== Mitochondrial NADH dehydrogenase (Ubiquinone) 1 alpha subcomplex (5576353) in Aedes aegypti ==

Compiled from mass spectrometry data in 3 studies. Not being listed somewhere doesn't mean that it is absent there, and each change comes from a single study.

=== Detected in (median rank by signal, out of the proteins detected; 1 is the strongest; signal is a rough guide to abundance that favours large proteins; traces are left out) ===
- larva [no. 260 of 860 (1 study)]
- midgut [no. 720 of 2900 (1 study)]
- testis (Aedes aegypti with Wolbachia pipientis) [no. 840 of 2400 (1 study)]
- embryo (Aedes aegypti with Wolbachia pipientis) [no. 580 of 1000 (1 study)]